## T-complex protein 1 subunit beta (cct2.L) in Xenopus laevis

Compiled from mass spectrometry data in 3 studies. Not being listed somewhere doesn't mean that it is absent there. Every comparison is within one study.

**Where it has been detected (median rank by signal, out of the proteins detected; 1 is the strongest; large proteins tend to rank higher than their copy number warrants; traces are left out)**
  oocytes  no. 120 of 5100 (1 study)
  animal cap blastomeres  no. 380 of 740 (1 study)

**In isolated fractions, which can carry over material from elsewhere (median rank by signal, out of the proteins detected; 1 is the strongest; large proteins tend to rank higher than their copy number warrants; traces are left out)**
  egg extract, sucrose gradient fraction  no. 200 of 2000 (1 study)